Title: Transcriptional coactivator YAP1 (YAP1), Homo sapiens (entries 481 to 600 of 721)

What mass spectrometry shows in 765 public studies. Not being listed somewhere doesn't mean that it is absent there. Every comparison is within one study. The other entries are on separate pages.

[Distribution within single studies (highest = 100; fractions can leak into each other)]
• PC-3 cells 100, ABC-1 cells 54, RERF-LC-KJ cells 18
• HCC1187 cells 100, HCC1954 cells 100, HCC1569 cells 75, HCC1937 cells 63, down to MCF7 cells 39
• foreskin fibroblasts 100, embryoid bodies 79, induced pluripotent stem cells 50
• embryoid bodies 100, foreskin fibroblasts 58, embryonic stem cells 42
• RPMI-7951 cells 100, SK-MEL-3 cells 79, SK-MEL-1 cells 77, SH-4 cells 73, down to A375 cells 28
• SU.86.86 cells 100, KYSE-270 cells 96
• embryonic stem cells 100, foreskin fibroblasts 67
• fractions of trophectoderm stem cells: whole 100, extracellular vesicles 40
• CAL-33 cells 100, HEK293T cells 62, SK-N-AS cells 45, Jurkat cells 22
• adipocytes 100, white adipose tissue 84, stromal vascular fraction 25
• RPE1 cells 100, U2OS cells 84, HCT116 cells 57, HEK293T cells 41
• HLE cells 100, SNU-387 cells 89, SNU-182 cells 51, HLF cells 51, down to HuH-1 cells 20
• NCI-H1975 cells 100, BLM cells 95, NCI-H2030 cells 64, LPS141 cells 57, down to SK-MEL-2 cells 23
• colorectal cancer cell lines culture medium 100, cancer-associated fibroblasts culture medium 77, lung cancer cell lines culture medium 73, pancreatic cancer cell lines culture medium 56
• HLE cells 100, SNU-387 cells 88, SNU-182 cells 51, HLF cells 51, down to HuH-1 cells 20
• NCI-H23 cells culture medium 100, NCI-H1437 cells culture medium 47, NCI-H1975 cells culture medium 32
• KURAMOCHI cells 100, OVSAHO cells 57, JHOC-5 cells 54, CaOV3 cells 51, down to NIH:OVCAR-3 cells 28
• fractions of neural stem cells: nucleus 100, whole 38, cytosol 31

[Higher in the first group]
• human A673 Ewing sarcoma cells with doxycycline-inducible EWSR1-FLI1 shRNA | doxycycline-induced EWSR1-FLI1 knockdown vs untreated | 1.6-fold (n=3)
• human CHLA-10 Ewing sarcoma cells with doxycycline-inducible EWSR1-FLI1 shRNA | doxycycline-induced EWSR1-FLI1 knockdown vs untreated | 2.1-fold (n=3)
• embryoid bodies differentiated from human hi12 iPSCs vs human hi12 induced pluripotent stem cells | embryoid bodies vs iPSCs | 1.6-fold (n=3)
• embryoid bodies differentiated from human HS980 embryonic stem cells vs human HS980 embryonic stem cells | embryoid body differentiation vs undifferentiated stem cells | 2.3-fold (n=3)
• laser-microdissected epithelial cells from human fallopian tube lesions and high-grade serous carcinoma | invasive carcinoma vs FOXJ1-negative epithelium | 1.5-fold (n=6)
• human HCT116 colorectal cancer cells | CSC-enriched spheroids in serum-free 3D culture vs adherent parental cells in serum-containing medium | 7.5-fold (n=3)
• human HEK293 cells | cycloheximide (100 µg/ml, 24 h) vs DMSO | 1.4-fold (n=3)
• human HEK293 cells | COX6B1 knockout vs wild type | 2.5-fold (n=3)
• human HEK293 cells | ATP5F1B knockout vs wild type | 2.4-fold (n=3)
• human HEK293 cells | SDHA knockout vs control | 2.3-fold (n=3)
• human HEK293T cells | chronic heat stress 39 °C for 4 days vs 37 °C, Hsp90α knockout | 2.1-fold (n=3)
• human HEK293T cells | chronic heat stress 39 °C for 4 days vs 37 °C, Hsp90β knockout | 1.6-fold (n=3)
• human HEK293T cells | cysteine-free medium vs complete medium (24 h) | 1.5-fold (n=4)
• human K029A melanoma cells | chronic BRAF-inhibitor resistant vs parental, both DMSO-treated | 28-fold (n=3)
• human K029A melanoma cells | pitavastatin plus GGPP vs pitavastatin alone, in BRAF-inhibitor resistant cells | 1.9-fold (n=3)
• WHO grade I meningioma tumour tissue from patients | formalin-fixed paraffin-embedded vs fresh frozen preservation | 1.9-fold (n=8)
• human high-grade serous ovarian cancer cells | MEK inhibitor (72 h) vs DMSO | 1.7-fold (n=3)
• formalin-fixed paraffin-embedded pancreas tissue from people | pancreatic ductal adenocarcinoma vs normal | 2.1-fold (n=9)
• human RD embryonal rhabdomyosarcoma cells | STAU1 knockdown vs control | 1.7-fold (n=3)
• in vitro differentiated human SGBS adipocytes | 10 µM TBBPS vs DMSO (8 days) | 2.3-fold (n=4)
• in vitro differentiated human SGBS adipocytes | 10 µM TCBPS vs DMSO (8 days) | 1.6-fold (n=4)
• human SH-SY5Y neuroblastoma cells | heterozygous USP7 knockout vs wild type, differentiated | 3.1-fold (n=3)
• formalin-fixed paraffin-embedded soft tissue sarcoma tumours from patients | synovial sarcoma vs undifferentiated pleomorphic sarcoma | 1.7-fold (n=8)
• human pluripotent stem cells differentiating into cerebral organoids | 4 days vs 0 min of differentiation | 1.4-fold (n=4)
• human pluripotent stem cells differentiating into cerebral organoids | 8 days vs 0 min of differentiation | 1.7-fold (n=4)
• human SW620 colorectal cancer cells | oxaliplatin vs untreated, both with OGT knockdown | 2.3-fold (n=3)
• human naive pluripotent stem cells differentiated in 2D culture toward trophectoderm | 2% DMSO vs N2B27 medium without DMSO | 1.6-fold

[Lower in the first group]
• human 22Rv1 prostate cancer cells vs human RWPE-1 benign prostate epithelial cells | 22Rv1 prostate cancer cells vs benign RWPE-1 cells, both in MEM | 3.2-fold (n=3)
• human A549 lung carcinoma cells (lysate) | actinomycin D + nutlin-3a vs untreated | 1.6-fold (n=3)
• 10-week cortical organoids differentiated from human induced pluripotent stem cells vs human induced pluripotent stem cells (UCLiOO017-A-1 line) | cortical organoids (IDMA medium) vs undifferentiated iPSCs | quantified only in iPSC (n=3)
• cultured human cells | covalent PIN1 inhibitor CL41 vs DMSO | 1.5-fold (n=2)
• cultured human cells | covalent PIN1 inhibitor CL71 vs DMSO | 1.3-fold (n=2)
• human neural stem cells differentiated in culture for 14 days vs human neural stem cells in culture | 14 days of differentiation (PBS) vs undifferentiated | 2-fold (n=3)
• human EW-3 Ewing sarcoma cells with doxycycline-inducible EWSR1-ERG shRNA | doxycycline-induced EWSR1-ERG knockdown vs untreated | 1.7-fold (n=3)
• patient-derived GNS166 glioma stem cells cultured as adherent neural stem cell cultures | 5 µM FRB44 vs untreated | 1.7-fold (n=4)
• patient-derived GNS166 glioma stem cells cultured as adherent neural stem cell cultures | 5 µM FRB56 vs untreated | 2-fold (n=4)
• human HEK293T cells | NDUFB10 knockout vs wild type | 2.4-fold (n=3)
• human HEK293T cells | MG132 vs DMSO in complete medium | 1.6-fold (n=4)
• human HEK293T cells | MG132 vs DMSO in cysteine-free medium | 1.6-fold (n=4)
• human HepG2 cells | simvastatin (25 µM, 48 h) vs vehicle control | quantified only in control (n=3, technical repeats)
• human embryonic stem cell-derived skeletal muscle myotubes (GENEA016 line) differentiated in culture | follistatin vs untreated | 2.2-fold (n=3)
• human HFF-1 foreskin fibroblasts | HCMV infection (72 h) vs mock, in wild-type cells | 1.7-fold (n=4)
• human hiPSC-derived Ngn2-induced neurons vs human hiPSCs | Ngn2-induced neurons (18 days) vs hiPSCs | 18-fold (n=2)
• H9 human embryonic stem cells differentiating into induced neurons by NGN2 induction | day 2 vs day 0 of neuronal differentiation | 1.4-fold (n=2)
• H9 human embryonic stem cells differentiating into induced neurons by NGN2 induction | day 4 vs day 0 of neuronal differentiation | 1.4-fold (n=2)
• H9 human embryonic stem cells differentiating into induced neurons by NGN2 induction | day 6 vs day 0 of neuronal differentiation | 1.6-fold (n=2)
• H9 human embryonic stem cells differentiating into induced neurons by NGN2 induction | day 8 vs day 0 of neuronal differentiation | 2.5-fold (n=2); this study has 3 more such comparisons
• human iPSC-derived NGN2-induced glial-free excitatory neurons (igNeurons) differentiated from iPSCs | day 15 vs day 9 of differentiation | 17-fold (n=3)
• human iPSC-derived cells carrying doxycycline-inducible NGN2, cultured feeder-free | day 7 of neuronal induction vs undifferentiated iPSCs | quantified only in iPSC (n=3)
• human iPSC-derived cells carrying doxycycline-inducible NGN2, cultured feeder-free | day 14 of neuronal induction vs undifferentiated iPSCs | 5.6-fold (n=3)
• infrarenal abdominal aorta tissue from human adults | aneurysm tissue without thrombus vs control aorta | 9.4-fold (n=5)
• small extracellular vesicles from the supernatant of human iPSC-derived astrocytes | JC polyomavirus infection (day 21) vs mock infection | 1.7-fold (n=4)
• human iPSC-derived cardiomyocytes | day 60 vs day 5 of maturation, cTnC D65A mutant | 26-fold (n=3)
• human KOLF2.1J iPSCs differentiated into neurons in culture | day 3 of neuronal differentiation vs undifferentiated iPSCs | 4.1-fold (n=5)
• human KOLF2.1J iPSCs differentiated into neurons in culture | day 7 of neuronal differentiation vs undifferentiated iPSCs | 12-fold (n=5)
• human KOLF2.1J iPSCs differentiated into neurons in culture | day 14 of neuronal differentiation vs undifferentiated iPSCs | quantified only in day 0 (n=5)
• human KOLF2.1J iPSCs differentiated into neurons in culture | day 21 of neuronal differentiation vs undifferentiated iPSCs | quantified only in day 0 (n=5)
• human KOLF2.1J iPSCs differentiated into neurons in culture | day 28 of neuronal differentiation vs undifferentiated iPSCs | quantified only in day 0 (n=5)
• human NGN3-inducible iPSC-derived neurons (NGN3m line) differentiated in culture | day 3 vs day 0 of doxycycline-induced NGN3 differentiation | 2.2-fold (n=3)
• human NGN3-inducible iPSC-derived neurons (NGN3m line) differentiated in culture | day 5 vs day 0 of doxycycline-induced NGN3 differentiation | quantified only in Day 0 (n=3)
• human NGN3-inducible iPSC-derived neurons (NGN3m line) differentiated in culture | day 5 vs day 3 of doxycycline-induced NGN3 differentiation | quantified only in Day 3 (n=3)
• human Ff-I01 iPSCs differentiated into hepatocyte-like cells in 2D culture | day 13 of differentiation vs day 0 iPSCs | 1.3-fold (n=3)
• human Ff-I01 iPSCs differentiated into hepatocyte-like cells in 2D culture | day 17 of differentiation vs day 0 iPSCs | 2.6-fold (n=2)
• human Ff-I01 iPSCs differentiated into hepatocyte-like cells in 2D culture | day 21 of differentiation vs day 0 iPSCs | 2-fold (n=3)
• human jejunal enteroids derived from adult stem cells | basal-out suspension culture vs Matrigel culture, both in differentiation medium for 6 days | 1.9-fold (n=4)
• human jejunal enteroids derived from adult stem cells | apical-out suspension culture vs Matrigel culture, both in differentiation medium for 6 days | 1.9-fold (n=4)
• human K029A melanoma cells | pitavastatin (24 h) vs DMSO, in BRAF-inhibitor resistant cells | 1.8-fold (n=3)
• human KGN granulosa tumor cells | 50 µM forskolin (24 h) vs ethanol solvent control | 1.6-fold (n=3)
• immortalized human KM155C25 skeletal muscle satellite cells | differentiation day 3 (72 h) vs proliferating myoblasts (day -1) | 1.4-fold (n=3)
• immortalized human KM155C25 skeletal muscle satellite cells | differentiation day 4 (96 h) vs proliferating myoblasts (day -1) | 1.4-fold (n=3)
• human LNCaP prostate cancer cells vs human RWPE-1 benign prostate epithelial cells | LNCaP prostate cancer cells vs benign RWPE-1 cells, both in MEM | 2.4-fold (n=3)
• lung tissue of non-small cell lung cancer patients | lung tumor vs normal tumor-adjacent tissue | 1.6-fold (n=25)
• early-stage non-small cell lung cancer tumours | large cell neuroendocrine carcinoma vs adenocarcinoma | 1.4-fold (n=10)
• human MCF7 breast cancer cells | tamoxifen-resistant (TAMR) vs parental, both serum-starved and unstimulated | 1.7-fold (n=3)
• human MCF7 breast cancer cells | tamoxifen-resistant (TAMR) cells with 4-hydroxytamoxifen vs parental cells in normal medium | 1.9-fold (n=3)
• immortalized human skeletal muscle cells (7304.1 line) in differentiation medium vs immortalized human skeletal muscle cells (7304.1 line) in proliferation medium | differentiation medium vs proliferation medium | 2-fold (n=3)
• human PaTu-8902 pancreatic cancer cells | 500 nM brequinar (24 h) vs DMSO | 1.5-fold (n=3)
• human PaTu-8902 pancreatic cancer cells | 5 uM brequinar (24 h) vs DMSO | 1.5-fold (n=3)
• human PaTu-8902 pancreatic cancer cells | 5 uM brequinar (7 days) vs DMSO | 1.4-fold (n=3)
• laser-microdissected cells from formalin-fixed prostate tissue of a patient with signet ring cell carcinoma | signet ring carcinoma cells vs non-cancerous epithelial cells | 2.5-fold (n=3)
• human ReNcell neural stem cells differentiated into neurons | day 18 vs day 0 of neuronal induction, 3D culture | 1.5-fold (n=2)
• human SH-SY5Y neuroblastoma cells | differentiated vs undifferentiated, wild type | 5.5-fold (n=3)
• human SNU-C5 colorectal cancer cells | EPEC-1 infection (2 h) vs uninfected | 1.3-fold (n=2)
• human SNU-C5 colorectal cancer cells | EPEC-1 TirAA infection (2 h) vs uninfected | 1.4-fold (n=2)
• human SW1222 colorectal cancer cells | acidic pH 6.4 vs pH 7.4, both in hypoxia | 1.5-fold (n=3)
• intact dorsal forebrain-enriched telencephalic organoids grown from human H9 embryonic stem cells | day 60 vs day 40 | 1.6-fold (n=3)
• PMA-differentiated human THP-1 macrophages | MVA infection (12 h) vs mock-infected (12 h) | 1.5-fold (n=2)
• PMA-differentiated human THP-1 macrophages | MVA infection with cytosine arabinoside (12 h) vs mock-infected (12 h) | 1.4-fold (n=2)
• human U-2 OS osteosarcoma cells | CPSF6 knockdown vs non-silencing control, both at 37 °C | 1.5-fold (n=4)
• human U-2 OS osteosarcoma cells | CPSF6 knockdown vs non-silencing control, both at 39 °C | 1.9-fold (n=4)
• chromatin fraction of human U2OS cells | H2O2 (60 min) vs untreated | 1.7-fold (n=4)
• primary human umbilical vein endothelial cells (HUVEC) | 1 mM glyoxal (48 h) vs untreated | 1.6-fold (n=4)
• human UM-Chor1 chordoma cells expressing Cas9 | TBXT-inhibiting DARPin D4 vs control DARPin E3_5, both with non-targeting sgRNA | 1.6-fold (n=3)
• human UM-Chor1 chordoma cells expressing Cas9 | TBXT-inhibiting DARPin D4 vs control DARPin E3_5, both with IGFBP3 knockout | 1.5-fold (n=3)

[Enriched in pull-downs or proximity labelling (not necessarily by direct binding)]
• streptavidin pull-downs from human 16HBE bronchial epithelial cells | CAR-BirA BioID vs control construct | quantified only in CAR-BirA (n=4)
• streptavidin pull-downs of biotinylated proteins from human A375 melanoma cells expressing miniTurbo-tagged SOX10 vs streptavidin pull-downs of biotinylated proteins from human A375 melanoma cells expressing nuclear-localized miniTurbo | N-terminal miniTurbo-SOX10 pull-down vs NLS-miniTurbo control | quantified only in mT-SOX10 (n=3)
• streptavidin pull-downs of proximity-labelled proteins from cultured human cells expressing BirA* | BirA*-FOXB2 BioID vs BirA* alone | quantified only in FOXB2 BioID (n=3)
• streptavidin pull-downs of biotinylated proteins from human cells expressing TurboID constructs | TurboID-KCNK3 pull-down vs YFP or empty-vector control | quantified only in TurboID-KCNK3 (n=4)
• BioID streptavidin pull-downs of BirA*-GR from human Flp-In T-REx 293 cells vs streptavidin pull-downs of BirA* control from human Flp-In T-REx 293 cells | BirA*-GR pull-down vs BirA* alone, both with dexamethasone | quantified only in GR Dex (n=2)
• streptavidin pull-downs of biotinylated proteins from human HAP1 cells | TurboID-PARP7 pull-down vs parental cells without TurboID | quantified only in TurboID-PARP7 (n=3)
• Strep-Tactin pull-downs of SH-tagged bait proteins from tetracycline-induced human T-REx HEK293 Flp-In cells | YAP1 pull-down vs GFP alone pull-down | quantified only in YAP1 untreated (n=3)
• endogenous immunopurifications from human HEK293A cells | YAP1 antibody IP in parental cells vs YAP1 antibody IP in YAP1 knockout cells | 69-fold (n=3)